PF3D7_1205600 (Tetratricopeptide repeat protein, putative) in Plasmodium falciparum

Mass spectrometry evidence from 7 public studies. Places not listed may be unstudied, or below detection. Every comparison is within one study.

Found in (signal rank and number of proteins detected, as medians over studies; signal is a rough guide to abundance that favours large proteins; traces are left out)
* stage V gametocytes [#15 of 2300 (1 study)]
* asexual blood stage (Plasmodium falciparum with Homo sapiens) [#370 of 5900 (1 study)]
* cultured cells [#360 of 3800 (2 studies, 350 to 370)]
* gametocytes [#1300 of 4300 (1 study)]
* cultured cells (Plasmodium falciparum with Homo sapiens) [#1100 of 2500 (1 study)]

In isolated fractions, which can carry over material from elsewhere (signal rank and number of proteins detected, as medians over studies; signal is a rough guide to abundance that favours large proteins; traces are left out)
* gametocytes, 45-60% sucrose fraction [#210 of 1700 (1 study)]
* gametocytes, 35-45% sucrose fraction [#300 of 1700 (1 study)]
* gametocytes, 25-35% sucrose fraction [#310 of 1600 (1 study)]

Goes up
* asexual blood-stage Plasmodium falciparum 3D7 RBX1-HA DiCre parasites | rapamycin-induced RBX1 knockout vs DMSO, harvested at 44 h | 1.7× (n=5)

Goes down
* Plasmodium falciparum parasites in cultured human red blood cells, whole cell lysate | GID1 knockout vs wild type | 3.3× (n=5)
* Plasmodium falciparum parasites in cultured human red blood cells, whole cell lysate | GID2 knockout vs wild type | 3.2× (n=5)
* Plasmodium falciparum IGP2 gametocytes in cultured human red blood cells | DPL deletion vs wild type, day 6 | 1.8× (n=4)
* Plasmodium falciparum IGP2 gametocytes in cultured human red blood cells | DPL deletion vs wild type, day 9 | 2× (n=4)
* Plasmodium falciparum IGP2 gametocytes in cultured human red blood cells | DPL deletion vs wild type, day 12 | 5.2× (n=4)

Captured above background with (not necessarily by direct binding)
* streptavidin pull-downs from schizont-stage Plasmodium falciparum NF54 parasites cultured in human erythrocytes | PfSAMS-GFP-BirA pull-down vs wild-type NF54 control pull-down | 3.5× (n=3)